# TH – Tyrosine 3-monooxygenase in Homo sapiens

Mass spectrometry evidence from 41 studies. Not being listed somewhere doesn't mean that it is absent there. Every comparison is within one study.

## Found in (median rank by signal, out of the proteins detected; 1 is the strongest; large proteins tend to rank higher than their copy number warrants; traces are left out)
  pheochromocytoma cells [#13 of 3600 (1 study)]
  paraganglioma [#25 of 3500 (1 study)]
  adrenal medulla [#30 of 2400 (1 study)]
  SK-N-BE(2) cells (Homo sapiens with Human alphaherpesvirus 3) [#190 of 5600 (1 study)]
  NB1 cells [#410 of 8300 (2 studies, 390 to 440)]
  substantia nigra [#430 of 3200 (4 studies, 240 to 580)]
  adrenal gland [#700 of 6300 (3 studies, 100 to 4500)]
  midbrain organoids [#760 of 6300 (1 study)]
  neuroblastoma cells [#680 of 3800 (1 study)]
  MAST109 cells [#1100 of 8700 (1 study)]
  iPSC-derived cortical neurons [#1200 of 4600 (1 study)]
  iPSC-derived midbrain dopaminergic neurons [#1400 of 6800 (2 studies, 490 to 2400)]
  NBL-S cells [#1100 of 3900 (1 study)]
  BE(2)-C cells [#1400 of 5400 (2 studies, 1200 to 1500)]
  SK-N-BE(2) cells [#1600 of 6600 (2 studies, 180 to 3000)]
  iPSC-derived dopaminergic neurons [#2400 of 8800 (1 study)]
  KCNR cells [#2500 of 8700 (1 study)]
  seminal vesicle [#1100 of 1800 (1 study)]
  Mast97 cells [#2800 of 8700 (1 study)]
  heart left ventricle [#2600 of 5600 (2 studies, 2000 to 3200)]
  temporal artery [#2300 of 4200 (1 study)]
  right atrium [#2600 of 5200 (2 studies, 2500 to 2800)]
  cerebral organoids [#3900 of 6800 (2 studies, 3600 to 4200)]
  left atrium [#3700 of 5300 (1 study)]
  SH-SY5Y cells [#4500 of 7500 (1 study)]
  left ventricle [#4100 of 6100 (2 studies, 3500 to 4700)]
  iPSC-derived neuronal cells [#4700 of 7600 (1 study)]

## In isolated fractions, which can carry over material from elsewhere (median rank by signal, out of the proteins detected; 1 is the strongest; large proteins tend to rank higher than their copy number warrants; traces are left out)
  substantia nigra pars compacta, neuromelanin granules [#53 of 1200 (1 study)]
  substantia nigra, neuromelanin granules [#260 of 1800 (1 study)]
  neuroblastoma tumoroids, culture medium [#280 of 1200 (1 study)]
  neuroblastoma xenograft, plasma membrane [#580 of 4300 (1 study)]
  Kelly cells, plasma membrane [#1000 of 3400 (1 study)]

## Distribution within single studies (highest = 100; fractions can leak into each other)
  HCC1419 cells 100, BT-20 cells 16, HCC38 cells 15, CAL-51 cells 14, down to MCF7 cells 12

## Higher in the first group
  human cerebral organoids derived from stem cells | day 25 vs day 0 of differentiation | 1.6x (n=4)
  human cerebral organoids derived from stem cells | day 43 vs day 0 of differentiation | 2x (n=4)
  human cerebral organoids derived from stem cells | day 70 vs day 0 of differentiation | 1.6x (n=4)
  human hiPSC-derived Ngn2-induced neurons vs human hiPSCs | Ngn2-induced neurons (18 days) vs hiPSCs | quantified only in iN neurons (n=2)
  human iPSC-derived NGN2-induced glial-free excitatory neurons (igNeurons) differentiated from iPSCs | day 40 neurons vs undifferentiated iPSCs | quantified only in Day 40 (n=3)
  human induced pluripotent stem cells differentiated into keratinocytes in culture | passage 0 vs day 17 of differentiation | 1.6x (n=5)

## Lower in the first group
  left ventricular myocardium of adult women | non-peripartum cardiomyopathy vs healthy donors | 1.5x (n=4)
  human induced pluripotent stem cells 201B7 vs human dermal fibroblasts HDF1388 in culture | iPSC 201B7 vs parental dermal fibroblasts | quantified only in Fibroblasts (n=3)
  postmortem putamen of human donors | Parkinson's disease vs control | 2.7x (n=6)